# Lipids in aerial parts of eggplant (Solanum melongena), positive-ion LC-MS

Whole aerial parts of 37-day-old eggplant plants, grown on soil in a greenhouse, were freeze-dried and milled. Lipids were extracted with methyl tert-butyl ether and methanol. They were separated by reversed-phase liquid chromatography and detected by quadrupole time-of-flight mass spectrometry in positive-ion mode. Annotation used MS-DIAL 4.

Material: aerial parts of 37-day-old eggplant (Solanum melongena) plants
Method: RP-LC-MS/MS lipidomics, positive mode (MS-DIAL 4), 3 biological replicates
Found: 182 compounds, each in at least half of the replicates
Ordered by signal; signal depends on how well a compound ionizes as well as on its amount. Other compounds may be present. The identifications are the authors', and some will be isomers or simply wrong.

PC 16:0_18:2
MGDG 18:3_18:3
PC 18:1_18:2
PC 18:2_18:2
MGDG 16:3_18:3
PC 16:0_18:1
PC 16:0_18:3
PC 18:1_18:1
PC 18:2_18:3
DGDG 18:3_18:3
MGDG 18:2_18:3
DGDG 16:0_18:3
PC 18:0_18:1
PE 16:0_18:2
PE 18:2_18:2
DG 16:0_18:2
MGDG 16:2_18:3
MGDG 18:1_18:3
LPC 18:2
AHexSTS 16:0
DGDG 16:0_18:2
PG 16:1_18:2
PC 17:0_18:2
PG 16:0_18:3
AHexSIS 16:0
PC 18:3_18:3
Cer-AP t18:1/24:0+O
MGDG 16:0_18:3
MGDG 18:1_18:2
PE 18:0_18:3
PC 20:0_18:2
DG 18:2_18:2
PG 16:0_18:2
DGDG 16:3_18:3
DG 16:0_18:3
PG 16:1_18:3
PE 18:0_18:2
DGDG 18:2_18:3
PC 24:0_18:2
MGDG 16:1_18:3
PE 16:0_18:3
PC 22:0_18:2
AHexSIS 18:0
AHexSIS 18:2
TG 18:2_18:2_18:3
TG 16:0_18:2_18:2
DGDG 18:0_18:3
SQDG 16:0_18:2
PC 18:2_20:2
TG 18:2_18:3_18:3
DG 18:0_18:2
MGDG 18:0_18:2
PC 20:1_18:2
MGDG 16:0_18:1
TG 16:0_18:2_18:3
SQDG 16:0_18:3
DG 16:0_18:1
PG 16:0_16:1
Cer-AP t18:1/26:0+O
AHexSIS 18:3
LPC 18:1
LPC 18:3
PE 20:0_18:2
TG 18:1_18:2_18:3
SQDG 18:3_18:3
DGDG 16:0_18:1
AHexSTS 18:0
PE 21:1_21:1
Cer 18:1;O2/24:0;O
PE 18:2_18:3
PC 16:0_16:0
PG 16:0_18:1
AHexSIS 18:1
DG 18:1_18:2
DG 18:2_18:3
DGDG 18:0_18:2
PE 22:0_18:2
DGDG 18:1_18:3
Cer-AP t18:1/25:0+O
PC 16:1_18:3
PC 23:0_18:2
HexCer 18:1;O3/24:0;O
HexCer 18:1;O3/22:0;O
SQDG 16:0_16:0
SQDG 18:2_18:3
PI 34:2
PC 32:3
PC 16:0_16:3
PC 16:3_18:3
TG 16:0_18:3_18:3
TG 16:0_16:0_18:2
AHexCS 16:0
TG 18:1_18:2_18:2
PC 37:1
AHexCAS 16:0
DGDG 16:2_18:3
TG 16:0_18:1_18:2
PC 15:0_18:2
HexCer 18:2;O2/24:0;O
ADGGA 16:0/16:0_18:2
MGDG 16:2_16:3
TG 18:1_18:1_18:2
DGDG 16:1_18:3
AHexSTS 18:2
Cer-AP t18:0/24:0+O
ADGGA 16:0/18:2_18:2
TG 18:3_18:3_18:3
LPE 18:2
PC 22:0_18:1
PC 24:0_18:3
Cer-AP t18:1/23:0+O
HexCer 18:1;O3/26:0;O
AHexSIS 20:0
PC 26:0_18:2
AHexSIS 22:0
PE 20:0_18:3
PE 18:3_18:3
PC 18:2_16:3
Cer 18:1;O2/26:0;O
AHexSTS 20:0
DGDG 17:0_18:3
ADGGA 16:0/18:0_18:2
STSHex
TG 16:0_18:0_18:2
PC 15:0_18:3
MGDG 16:3_16:3
Cer-AP t18:1/22:0+O
DGDG 17:2_18:4
Phytosphingosine
MGDG 16:1_16:3
DG 18:3_18:3
AHexSTS 22:0
AHexCS 18:2
PE 23:0_18:2
TG 16:0_18:1_18:3
PE 20:1_18:2
DG 18:0_18:1
LPC 16:0
DGDG 24:0_18:2
AHexCAS 18:3
TG 16:0_16:0_18:3
HexCer 18:1;O3/25:0;O
AHexCAS 18:2
HexCer 18:2;O2/22:0;O
HexCer 18:1;O3/23:0;O
AHexSTS 18:3
ADGGA 16:0/18:1_18:2
PE 26:0_18:2
AHexSIS 24:0
AHexSTS 24:0
TG 16:0_20:1_18:2
MGDG 18:3_18:4
PE 24:0_18:3
AHexSIS 17:0
ADGGA 16:0/18:2_18:3
Cer 18:0;O3/26:0;O
PC 40:3
ADGGA 16:0/16:0_18:3
ADGGA 16:0/16:0_18:1
DGDG 16:0_18:0
TG 16:2_18:2_18:3
Cer 18:0;O2/24:0;O
Cer 18:0;O3/22:0;O
SISE 19:3
TG 17:0_18:2_18:3
DGDG 22:0_18:2
TG 16:0_18:0_18:1
DG 20:1_18:2
DG 18:1_20:1
TG 14:0_18:2_18:3
MG 18:3
TG 18:2_16:3_18:3
HexCer 18:1;O3/28:0;O
Cer 17:0;O2/23:0;O
TG 14:0_18:3_18:3
TG 14:0_18:2_18:2
DG 20:1_18:3
TG 15:0_18:2_18:3
PG 18:3_18:4
TG 15:0_18:3_18:3
TG 18:2_18:3_20:3
TG 17:0_18:3_18:3

Phosphatidylcholines, which respond strongly in positive mode, dominate the top together with the chloroplast galactolipids MGDG and DGDG. Acylated steryl glucosides of sitosterol and stigmasterol (AHexSIS, AHexSTS) rank fairly high. Signal intensities are not directly comparable between lipid classes.